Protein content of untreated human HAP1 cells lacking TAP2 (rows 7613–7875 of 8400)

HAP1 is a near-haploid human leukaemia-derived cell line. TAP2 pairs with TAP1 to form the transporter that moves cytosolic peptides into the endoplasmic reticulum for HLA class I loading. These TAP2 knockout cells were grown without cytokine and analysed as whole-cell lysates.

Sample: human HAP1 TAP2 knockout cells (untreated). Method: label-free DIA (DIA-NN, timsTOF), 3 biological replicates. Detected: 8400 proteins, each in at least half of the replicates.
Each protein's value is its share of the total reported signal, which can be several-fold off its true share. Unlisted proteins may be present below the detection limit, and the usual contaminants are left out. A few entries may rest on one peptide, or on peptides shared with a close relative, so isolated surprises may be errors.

7613. GZF1 (GDNF-inducible zinc finger protein 1) [Q9H116]; 9.4 ppm
7614. PAK3 (Serine/threonine-protein kinase PAK 3) [O75914]; 9.4 ppm
7615. GRAMD4 (GRAM domain-containing protein 4) [Q6IC98]; 9.4 ppm
7616. CYP4V2 (Cytochrome P450 4V2) [Q6ZWL3]; 9.4 ppm
7617. MRPL33 (Large ribosomal subunit protein bL33m) [O75394]; 9.3 ppm
7618. LDAF1 (Lipid droplet assembly factor 1) [Q96B96]; 9.3 ppm
7619. STN1 (CST complex subunit STN1) [Q9H668]; 9.3 ppm
7620. CCNQ (Cyclin-Q) [Q8N1B3]; 9.3 ppm
7621. SLC25A35 (Solute carrier family 25 member 35) [Q3KQZ1]; 9.3 ppm
7622. UMAD1 (UBAP1-MVB12-associated (UMA)-domain containing protein 1) [C9J7I0]; 9.3 ppm
7623. SKIL (Ski-like protein) [P12757]; 9.3 ppm
7624. MAST4 (Microtubule-associated serine/threonine-protein kinase 4) [O15021]; 9.3 ppm, detected in 2 of 3
7625. RAD51B (DNA repair protein RAD51 homolog 2) [O15315]; 9.3 ppm, detected in 2 of 3
7626. WWC1 (Protein KIBRA) [Q8IX03]; 9.3 ppm
7627. PANK1 (Pantothenate kinase 1) [Q8TE04]; 9.3 ppm
7628. HOOK2 (Protein Hook homolog 2) [Q96ED9]; 9.3 ppm
7629. SEMA4F (Semaphorin-4F) [O95754]; 9.3 ppm, detected in 2 of 3
7630. STON2 (Stonin-2) [Q8WXE9]; 9.3 ppm
7631. COQ2 (4-hydroxybenzoate polyprenyltransferase, mitochondrial) [Q96H96]; 9.2 ppm
7632. MRNIP (MRN complex-interacting protein) [Q6NTE8]; 9.2 ppm
7633. CCNYL1 (Cyclin-Y-like protein 1) [Q8N7R7]; 9.2 ppm
7634. MAML1 (Mastermind-like protein 1) [Q92585]; 9.2 ppm
7635. CPS1 (Carbamoyl-phosphate synthase [ammonia], mitochondrial) [P31327]; 9.2 ppm, detected in 2 of 3
7636. NYNRIN (Protein NYNRIN) [Q9P2P1]; 9.2 ppm
7637. VSNL1 (Visinin-like protein 1) [P62760]; 9.2 ppm, detected in 2 of 3
7638. SMC1B (Structural maintenance of chromosomes protein 1B) [Q8NDV3]; 9.2 ppm, detected in 2 of 3
7639. TBC1D20 (TBC1 domain family member 20) [Q96BZ9]; 9.2 ppm
7640. ITPKB (Inositol-trisphosphate 3-kinase B) [P27987]; 9.2 ppm
7641. PLTP (Phospholipid transfer protein) [P55058]; 9.2 ppm
7642. CEP83 (Centrosomal protein of 83 kDa) [Q9Y592]; 9.2 ppm
7643. KCTD18 (BTB/POZ domain-containing protein KCTD18) [Q6PI47]; 9.2 ppm
7644. SENP7 (Sentrin-specific protease 7) [Q9BQF6]; 9.2 ppm
7645. ABLIM1 (Actin-binding LIM protein 1) [O14639]; 9.2 ppm
7646. TMEM9 (Proton-transporting V-type ATPase complex assembly regulator TMEM9) [Q9P0T7]; 9.2 ppm
7647. METTL2A (tRNA N(3)-cytidine methyltransferase METTL2A) [Q96IZ6]; 9.2 ppm, detected in 2 of 3
7648. NECTIN1 (Nectin-1) [Q15223]; 9.2 ppm
7649. MPLKIP (M-phase-specific PLK1-interacting protein) [Q8TAP9]; 9.1 ppm
7650. DEPDC1B (DEP domain-containing protein 1B) [Q8WUY9]; 9.1 ppm, detected in 2 of 3
7651. LMBRD1 (Lysosomal cobalamin transport escort protein LMBD1) [Q9NUN5]; 9.1 ppm
7652. ESAM (Endothelial cell-selective adhesion molecule) [Q96AP7]; 9.1 ppm
7653. FANCE (Fanconi anemia group E protein) [Q9HB96]; 9.1 ppm
7654. RTN4R (Reticulon-4 receptor) [Q9BZR6]; 9.1 ppm
7655. RIMS4 (Regulating synaptic membrane exocytosis protein 4) [Q9H426]; 9.1 ppm
7656. HMGXB4 (HMG domain-containing protein 4) [Q9UGU5]; 9.1 ppm
7657. IFRD1 (Interferon-related developmental regulator 1) [O00458]; 9.1 ppm
7658. CABLES2 (CDK5 and ABL1 enzyme substrate 2) [Q9BTV7]; 9 ppm
7659. ADGRA3 (Adhesion G protein-coupled receptor A3) [Q8IWK6]; 9 ppm
7660. GAS2L1 (GAS2-like protein 1) [Q99501]; 9 ppm
7661. ZCCHC7 (Zinc finger CCHC domain-containing protein 7) [Q8N3Z6]; 9 ppm
7662. STRIP2 (Striatin-interacting protein 2) [Q9ULQ0]; 9 ppm
7663. SLIT2 (Slit homolog 2 protein) [O94813]; 9 ppm, detected in 2 of 3
7664. HACD1 (Very-long-chain (3R)-3-hydroxyacyl-CoA dehydratase 1) [B0YJ81]; 9 ppm, detected in 2 of 3
7665. SEMA4D (Semaphorin-4D) [Q92854]; 9 ppm
7666. CEP104 (Centrosomal protein of 104 kDa) [O60308]; 9 ppm, detected in 2 of 3
7667. TPRG1L (Tumor protein p63-regulated gene 1-like protein) [Q5T0D9]; 9 ppm
7668. GATA2 (Endothelial transcription factor GATA-2) [P23769]; 9 ppm
7669. TXNIP (Thioredoxin-interacting protein) [Q9H3M7]; 8.9 ppm
7670. STMN3 (Stathmin-3) [Q9NZ72]; 8.9 ppm
7671. RUNX1T1 (Protein CBFA2T1) [Q06455]; 8.9 ppm
7672. ANKRA2 (Ankyrin repeat family A protein 2) [Q9H9E1]; 8.9 ppm
7673. BBS1 (BBSome complex member BBS1) [Q8NFJ9]; 8.9 ppm
7674. NBEA (Neurobeachin) [Q8NFP9]; 8.9 ppm
7675. MICOS13 (MICOS complex subunit MIC13) [Q5XKP0]; 8.9 ppm
7676. ZGRF1 (5'-3' DNA helicase ZGRF1) [Q86YA3]; 8.9 ppm
7677. SIDT2 (SID1 transmembrane family member 2) [Q8NBJ9]; 8.9 ppm
7678. HMGN2 (Non-histone chromosomal protein HMG-17) [P05204]; 8.9 ppm
7679. ZNF827 (Zinc finger protein 827) [Q17R98]; 8.9 ppm
7680. TTC8 (Tetratricopeptide repeat protein 8) [Q8TAM2]; 8.8 ppm
7681. DIXDC1 (Dixin) [Q155Q3]; 8.8 ppm
7682. TAB3 (TGF-beta-activated kinase 1 and MAP3K7-binding protein 3) [Q8N5C8]; 8.8 ppm
7683. NFKBIE (NF-kappa-B inhibitor epsilon) [O00221]; 8.8 ppm
7684. YIPF1 (Protein YIPF1) [Q9Y548]; 8.8 ppm
7685. ATP13A2 (Polyamine-transporting ATPase 13A2) [Q9NQ11]; 8.8 ppm
7686. HSD11B2 (11-beta-hydroxysteroid dehydrogenase type 2) [P80365]; 8.8 ppm
7687. NFKBIL1 (NF-kappa-B inhibitor-like protein 1) [Q9UBC1]; 8.8 ppm
7688. BTN3A3 (Butyrophilin subfamily 3 member A3) [O00478]; 8.8 ppm, detected in 2 of 3
7689. TOR2A (Torsin-2A) [Q5JU69]; 8.8 ppm
7690. TMEM168 (Transmembrane protein 168) [Q9H0V1]; 8.8 ppm
7691. CLSTN1 (Calsyntenin-1) [O94985]; 8.8 ppm
7692. GLI3 (Transcriptional activator GLI3) [P10071]; 8.8 ppm
7693. CAVIN1 (Caveolae-associated protein 1) [Q6NZI2]; 8.8 ppm
7694. POLL (DNA polymerase lambda) [Q9UGP5]; 8.8 ppm
7695. CPLX1 (Complexin-1) [O14810]; 8.8 ppm
7696. MMP17 (Matrix metalloproteinase-17) [Q9ULZ9]; 8.8 ppm
7697. NFATC4 (Nuclear factor of activated T-cells, cytoplasmic 4) [Q14934]; 8.7 ppm
7698. CRACR2A (EF-hand calcium-binding domain-containing protein 4B) [Q9BSW2]; 8.7 ppm
7699. STIL (SCL-interrupting locus protein) [Q15468]; 8.7 ppm
7700. GNG10 (Guanine nucleotide-binding protein G(I)/G(S)/G(O) subunit gamma-10) [P50151]; 8.7 ppm
7701. SLC30A3 (Probable proton-coupled zinc antiporter SLC30A3) [Q99726]; 8.7 ppm
7702. FAM107B (Protein FAM107B) [Q9H098]; 8.7 ppm
7703. SRD5A3 (Polyprenal reductase) [Q9H8P0]; 8.7 ppm
7704. TNFAIP8L1 (Tumor necrosis factor alpha-induced protein 8-like protein 1) [Q8WVP5]; 8.7 ppm
7705. KIAA1586 (E3 SUMO-protein ligase KIAA1586) [Q9HCI6]; 8.7 ppm
7706. SH3RF1 (E3 ubiquitin-protein ligase SH3RF1) [Q7Z6J0]; 8.7 ppm
7707. STRADB (STE20-related kinase adapter protein beta) [Q9C0K7]; 8.7 ppm, detected in 2 of 3
7708. CINP (Cyclin-dependent kinase 2-interacting protein) [Q9BW66]; 8.6 ppm, detected in 2 of 3
7709. DGCR2 (Integral membrane protein DGCR2/IDD) [P98153]; 8.6 ppm
7710. BACH1 (Transcription regulator protein BACH1) [O14867]; 8.6 ppm
7711. ZDHHC12 (Palmitoyltransferase ZDHHC12) [Q96GR4]; 8.6 ppm
7712. ZNF689 (Zinc finger protein 689) [Q96CS4]; 8.6 ppm
7713. CEP72 (Centrosomal protein of 72 kDa) [Q9P209]; 8.6 ppm
7714. DAZL (Deleted in azoospermia-like) [Q92904]; 8.6 ppm
7715. IRF2 (Interferon regulatory factor 2) [P14316]; 8.6 ppm
7716. MTMR7 (Phosphatidylinositol-3-phosphate phosphatase MTMR7) [Q9Y216]; 8.6 ppm
7717. CLDN7 (Claudin-7) [O95471]; 8.6 ppm
7718. ZNF277 (Zinc finger protein 277) [Q9NRM2]; 8.6 ppm
7719. EGFL7 (Epidermal growth factor-like protein 7) [Q9UHF1]; 8.6 ppm
7720. CNTROB (Centrobin) [Q8N137]; 8.6 ppm
7721. MINDY1 (Ubiquitin carboxyl-terminal hydrolase MINDY-1) [Q8N5J2]; 8.5 ppm
7722. ACTL8 (Actin-like protein 8) [Q9H568]; 8.5 ppm
7723. PPP1R3F (Protein phosphatase 1 regulatory subunit 3F) [Q6ZSY5]; 8.5 ppm
7724. CENPK (Centromere protein K) [Q9BS16]; 8.5 ppm, detected in 2 of 3
7725. ZNF611 (Zinc finger protein 611) [Q8N823]; 8.5 ppm
7726. ZSCAN25 (Zinc finger and SCAN domain-containing protein 25) [Q6NSZ9]; 8.5 ppm
7727. NRBP2 (Nuclear receptor-binding protein 2) [Q9NSY0]; 8.5 ppm, detected in 2 of 3
7728. DYNLL2 (Dynein light chain 2, cytoplasmic) [Q96FJ2]; 8.5 ppm
7729. RPS6KC1 (Ribosomal protein S6 kinase delta-1) [Q96S38]; 8.5 ppm
7730. MITF (Microphthalmia-associated transcription factor) [O75030]; 8.5 ppm, detected in 2 of 3
7731. SNAPC5 (snRNA-activating protein complex subunit 5) [O75971]; 8.5 ppm
7732. SLCO4A1 (Solute carrier organic anion transporter family member 4A1) [Q96BD0]; 8.5 ppm
7733. MGAT5 (Alpha-1,6-mannosylglycoprotein 6-beta-N-acetylglucosaminyltransferase A) [Q09328]; 8.4 ppm
7734. MRS2 (Magnesium transporter MRS2 homolog, mitochondrial) [Q9HD23]; 8.4 ppm
7735. SLC25A44 (Solute carrier family 25 member 44) [Q96H78]; 8.4 ppm
7736. TMEM39B (Transmembrane protein 39B) [Q9GZU3]; 8.4 ppm
7737. MLX (Max-like protein X) [Q9UH92]; 8.4 ppm
7738. SERAC1 (Protein SERAC1) [Q96JX3]; 8.4 ppm
7739. C3 (Complement C3) [P01024]; 8.4 ppm
7740. ZCCHC2 (Zinc finger CCHC domain-containing protein 2) [Q9C0B9]; 8.4 ppm
7741. TTC32 (Tetratricopeptide repeat protein 32) [Q5I0X7]; 8.4 ppm
7742. PABIR1 (PPP2R1A-PPP2R2A-interacting phosphatase regulator 1) [Q96E09]; 8.4 ppm
7743. C2CD2L (Phospholipid transfer protein C2CD2L) [O14523]; 8.4 ppm
7744. FAM171A1 (Protein FAM171A1) [Q5VUB5]; 8.4 ppm
7745. HS6ST2 (Heparan-sulfate 6-O-sulfotransferase 2) [Q96MM7]; 8.4 ppm
7746. PKIG (cAMP-dependent protein kinase inhibitor gamma) [Q9Y2B9]; 8.4 ppm
7747. KDM4C (Lysine-specific demethylase 4C) [Q9H3R0]; 8.4 ppm
7748. FBXL16 (F-box/LRR-repeat protein 16) [Q8N461]; 8.4 ppm, detected in 2 of 3
7749. YBX2 (Y-box-binding protein 2) [Q9Y2T7]; 8.4 ppm
7750. NAGPA (N-acetylglucosamine-1-phosphodiester alpha-N-acetylglucosaminidase) [Q9UK23]; 8.4 ppm
7751. THY1 (Thy-1 membrane glycoprotein) [P04216]; 8.4 ppm, detected in 2 of 3
7752. ASH1L (Histone-lysine N-methyltransferase ASH1L) [Q9NR48]; 8.4 ppm
7753. JUND (Transcription factor JunD) [P17535]; 8.3 ppm
7754. ERICH1 (Glutamate-rich protein 1) [Q86X53]; 8.3 ppm
7755. TCP11L1 (T-complex protein 11-like protein 1) [Q9NUJ3]; 8.3 ppm
7756. ATXN7L3 (Ataxin-7-like protein 3) [Q14CW9]; 8.3 ppm
7757. CLYBL (Citramalyl-CoA lyase, mitochondrial) [Q8N0X4]; 8.3 ppm, detected in 2 of 3
7758. TRAF4 (TNF receptor-associated factor 4) [Q9BUZ4]; 8.3 ppm
7759. MNX1 (Motor neuron and pancreas homeobox protein 1) [P50219]; 8.3 ppm
7760. LPCAT2 (Lysophosphatidylcholine acyltransferase 2) [Q7L5N7]; 8.3 ppm
7761. SPATA13 (Spermatogenesis-associated protein 13) [Q96N96]; 8.3 ppm
7762. FAM168B (Myelin-associated neurite-outgrowth inhibitor) [A1KXE4]; 8.3 ppm, detected in 2 of 3
7763. SLC2A8 (Solute carrier family 2, facilitated glucose transporter member 8) [Q9NY64]; 8.3 ppm, detected in 2 of 3
7764. BCDIN3D (RNA 5'-monophosphate methyltransferase) [Q7Z5W3]; 8.3 ppm, detected in 2 of 3
7765. IFIH1 (Interferon-induced helicase C domain-containing protein 1) [Q9BYX4]; 8.3 ppm, detected in 2 of 3
7766. LINGO1 (Leucine-rich repeat and immunoglobulin-like domain-containing nogo receptor-interacting protein 1) [Q96FE5]; 8.2 ppm
7767. THBS1 (Thrombospondin-1) [P07996]; 8.2 ppm
7768. RHOC (Rho-related GTP-binding protein RhoC) [P08134]; 8.2 ppm, detected in 2 of 3
7769. KCTD2 (BTB/POZ domain-containing protein KCTD2) [Q14681]; 8.2 ppm
7770. HMX3 (Homeobox protein HMX3) [A6NHT5]; 8.2 ppm
7771. SUPT3H (Transcription initiation protein SPT3 homolog) [O75486]; 8.2 ppm
7772. WHAMM (WASP homolog-associated protein with actin, membranes and microtubules) [Q8TF30]; 8.2 ppm
7773. SORBS1 (Sorbin and SH3 domain-containing protein 1) [Q9BX66]; 8.2 ppm
7774. STEAP1 (STEAP1 protein) [Q9UHE8]; 8.2 ppm
7775. ZNHIT1 (Zinc finger HIT domain-containing protein 1) [O43257]; 8.2 ppm
7776. BEND4 (BEN domain-containing protein 4) [Q6ZU67]; 8.2 ppm
7777. FAM110B (Protein FAM110B) [Q8TC76]; 8.2 ppm
7778. RNF8 (E3 ubiquitin-protein ligase RNF8) [O76064]; 8.2 ppm
7779. JMJD1C (Probable JmjC domain-containing histone demethylation protein 2C) [Q15652]; 8.2 ppm
7780. COL1A1 (Collagen alpha-1(I) chain) [P02452]; 8.2 ppm, detected in 2 of 3
7781. ZNF552 (Zinc finger protein 552) [Q9H707]; 8.1 ppm
7782. LIFR (Leukemia inhibitory factor receptor) [P42702]; 8.1 ppm
7783. LARGE1 (Xylosyl- and glucuronyltransferase LARGE1) [O95461]; 8.1 ppm, detected in 2 of 3
7784. PARD6A (Partitioning defective 6 homolog alpha) [Q9NPB6]; 8.1 ppm
7785. RXYLT1 (Ribitol-5-phosphate xylosyltransferase 1) [Q9Y2B1]; 8.1 ppm
7786. ARRDC3 (Arrestin domain-containing protein 3) [Q96B67]; 8.1 ppm
7787. KLHL42 (Kelch-like protein 42) [Q9P2K6]; 8.1 ppm
7788. PLXDC2 (Plexin domain-containing protein 2) [Q6UX71]; 8.1 ppm
7789. PIGQ (Phosphatidylinositol N-acetylglucosaminyltransferase subunit Q) [Q9BRB3]; 8.1 ppm
7790. DNAL1 (Dynein axonemal light chain 1) [Q4LDG9]; 8 ppm, detected in 2 of 3
7791. AMOTL2 (Angiomotin-like protein 2) [Q9Y2J4]; 8 ppm
7792. CNTRL (Centriolin) [Q7Z7A1]; 8 ppm
7793. ATG14 (Beclin 1-associated autophagy-related key regulator) [Q6ZNE5]; 8 ppm
7794. COP1 (E3 ubiquitin-protein ligase COP1) [Q8NHY2]; 8 ppm
7795. TM2D3 (TM2 domain-containing protein 3) [Q9BRN9]; 8 ppm, detected in 2 of 3
7796. ARL15 (ADP-ribosylation factor-like protein 15) [Q9NXU5]; 8 ppm
7797. PCGF3 (Polycomb group RING finger protein 3) [Q3KNV8]; 8 ppm
7798. DMWD (Dystrophia myotonica WD repeat-containing protein) [Q09019]; 8 ppm
7799. EIF2S3B (Eukaryotic translation initiation factor 2 subunit 3B) [Q2VIR3]; 8 ppm
7800. ASF1A (Histone chaperone ASF1A) [Q9Y294]; 8 ppm
7801. TAFAZZIN (Tafazzin) [Q16635]; 7.9 ppm
7802. ATG4A (Cysteine protease ATG4A) [Q8WYN0]; 7.9 ppm
7803. ST3GAL2 (CMP-N-acetylneuraminate-beta-galactosamide-alpha-2,3-sialyltransferase 2) [Q16842]; 7.9 ppm
7804. WWP1 (NEDD4-like E3 ubiquitin-protein ligase WWP1) [Q9H0M0]; 7.9 ppm
7805. RAB5IF (GEL complex subunit OPTI) [Q9BUV8]; 7.9 ppm
7806. ANKRD13C (Ankyrin repeat domain-containing protein 13C) [Q8N6S4]; 7.9 ppm
7807. ZNF791 (Zinc finger protein 791) [Q3KP31]; 7.9 ppm
7808. TRAK2 (Trafficking kinesin-binding protein 2) [O60296]; 7.9 ppm
7809. FZD6 (Frizzled-6) [O60353]; 7.9 ppm
7810. MAP3K6 (Mitogen-activated protein kinase kinase kinase 6) [O95382]; 7.9 ppm
7811. PRADC1 (Protease-associated domain-containing protein 1) [Q9BSG0]; 7.9 ppm
7812. AGPAT4 (1-acyl-sn-glycerol-3-phosphate acyltransferase delta) [Q9NRZ5]; 7.9 ppm, detected in 2 of 3
7813. ADPRH (ADP-ribosylhydrolase ARH1) [P54922]; 7.8 ppm
7814. SPATA33 (Spermatogenesis-associated protein 33) [Q96N06]; 7.8 ppm
7815. RAD9A (Cell cycle checkpoint control protein RAD9A) [Q99638]; 7.8 ppm
7816. TRIM54 (Tripartite motif-containing protein 54) [Q9BYV2]; 7.8 ppm
7817. ZBTB39 (Zinc finger and BTB domain-containing protein 39) [O15060]; 7.8 ppm
7818. ZNF444 (Zinc finger protein 444) [Q8N0Y2]; 7.8 ppm
7819. CDK18 (Cyclin-dependent kinase 18) [Q07002]; 7.8 ppm, detected in 2 of 3
7820. KLF16 (Krueppel-like factor 16) [Q9BXK1]; 7.8 ppm
7821. TSPYL4 (Testis-specific Y-encoded-like protein 4) [Q9UJ04]; 7.8 ppm
7822. SMIM19 (Small integral membrane protein 19) [Q96E16]; 7.8 ppm
7823. BRI3 (Membrane protein BRI3) [O95415]; 7.8 ppm
7824. GNB5 (Guanine nucleotide-binding protein subunit beta-5) [O14775]; 7.8 ppm
7825. SH3BP5L (SH3 domain-binding protein 5-like) [Q7L8J4]; 7.8 ppm
7826. FBN1 (Fibrillin-1) [P35555]; 7.8 ppm, detected in 2 of 3
7827. ENO3 (Beta-enolase) [P13929]; 7.7 ppm
7828. DUS4L (tRNA-dihydrouridine(20a/20b) synthase [NAD(P)+]-like) [O95620]; 7.7 ppm
7829. NDFIP2 (NEDD4 family-interacting protein 2) [Q9NV92]; 7.7 ppm
7830. LIX1L (LIX1-like protein) [Q8IVB5]; 7.7 ppm
7831. IFNGR1 (Interferon gamma receptor 1) [P15260]; 7.7 ppm
7832. RBMS2 (RNA-binding motif, single-stranded-interacting protein 2) [Q15434]; 7.7 ppm
7833. FOXJ2 (Forkhead box protein J2) [Q9P0K8]; 7.7 ppm, detected in 2 of 3
7834. LMO3 (LIM domain only protein 3) [Q8TAP4]; 7.7 ppm
7835. SGCB (Beta-sarcoglycan) [Q16585]; 7.7 ppm
7836. RILPL2 (RILP-like protein 2) [Q969X0]; 7.7 ppm
7837. BTBD9 (BTB/POZ domain-containing protein 9) [Q96Q07]; 7.6 ppm
7838. CITED1 (Cbp/p300-interacting transactivator 1) [Q99966]; 7.6 ppm
7839. ADAM22 (Disintegrin and metalloproteinase domain-containing protein 22) [Q9P0K1]; 7.6 ppm
7840. SLF2 (SMC5-SMC6 complex localization factor protein 2) [Q8IX21]; 7.6 ppm
7841. PRELID3A (PRELI domain containing protein 3A) [Q96N28]; 7.6 ppm
7842. ZNF263 (Zinc finger protein 263) [O14978]; 7.6 ppm
7843. RBM47 (RNA-binding protein 47) [A0AV96]; 7.6 ppm
7844. RNF6 (E3 ubiquitin-protein ligase RNF6) [Q9Y252]; 7.6 ppm
7845. GGACT (Gamma-glutamylaminecyclotransferase) [Q9BVM4]; 7.6 ppm
7846. CORO2B (Coronin-2B) [Q9UQ03]; 7.6 ppm, detected in 2 of 3
7847. NFE2L1 (Endoplasmic reticulum membrane sensor NFE2L1) [Q14494]; 7.6 ppm
7848. FAM199X (Protein FAM199X) [Q6PEV8]; 7.6 ppm
7849. PMS2P11 (Putative postmeiotic segregation increased 2-like protein 11) [Q13670]; 7.6 ppm, detected in 2 of 3
7850. FAM89A (Protein FAM89A) [Q96GI7]; 7.6 ppm
7851. TRIM37 (E3 ubiquitin-protein ligase TRIM37) [O94972]; 7.6 ppm
7852. CHST7 (Carbohydrate sulfotransferase 7) [Q9NS84]; 7.6 ppm
7853. ODC1 (Ornithine decarboxylase) [P11926]; 7.6 ppm
7854. ZNF121 (Zinc finger protein 121) [P58317]; 7.5 ppm
7855. TEPSIN (AP-4 complex accessory subunit Tepsin) [Q96N21]; 7.5 ppm
7856. LRIF1 (Ligand-dependent nuclear receptor-interacting factor 1) [Q5T3J3]; 7.5 ppm
7857. MIER3 (Mesoderm induction early response protein 3) [Q7Z3K6]; 7.5 ppm
7858. NKX6-1 (Homeobox protein Nkx-6.1) [P78426]; 7.5 ppm
7859. GABRB3 (Gamma-aminobutyric acid receptor subunit beta-3) [P28472]; 7.5 ppm
7860. FOXO1 (Forkhead box protein O1) [Q12778]; 7.5 ppm
7861. HEXIM2 (Protein HEXIM2) [Q96MH2]; 7.5 ppm
7862. ZDHHC2 (Palmitoyltransferase ZDHHC2) [Q9UIJ5]; 7.5 ppm
7863. UBXN2B (UBX domain-containing protein 2B) [Q14CS0]; 7.5 ppm
7864. MTG2 (Mitochondrial ribosome-associated GTPase 2) [Q9H4K7]; 7.4 ppm
7865. SLC39A3 (Zinc transporter ZIP3) [Q9BRY0]; 7.4 ppm
7866. MAD2L1BP (MAD2L1-binding protein) [Q15013]; 7.4 ppm
7867. NGEF (Ephexin-1) [Q8N5V2]; 7.4 ppm
7868. BRF1 (Transcription factor IIIB 90 kDa subunit) [Q92994]; 7.4 ppm, detected in 2 of 3
7869. TRIM71 (E3 ubiquitin-protein ligase TRIM71) [Q2Q1W2]; 7.4 ppm
7870. TMEM175 (Endosomal/lysosomal proton channel TMEM175) [Q9BSA9]; 7.4 ppm, detected in 2 of 3
7871. MAN2A2 (Alpha-mannosidase 2x) [P49641]; 7.4 ppm, detected in 2 of 3
7872. OTUD3 (OTU domain-containing protein 3) [Q5T2D3]; 7.3 ppm
7873. LEPROT (Leptin receptor gene-related protein) [O15243]; 7.3 ppm
7874. FERRY3 (Ferry endosomal RAB5 effector complex subunit 3) [Q9NQ89]; 7.3 ppm
7875. ACSL6 (Long-chain-fatty-acid--CoA ligase 6) [Q9UKU0]; 7.3 ppm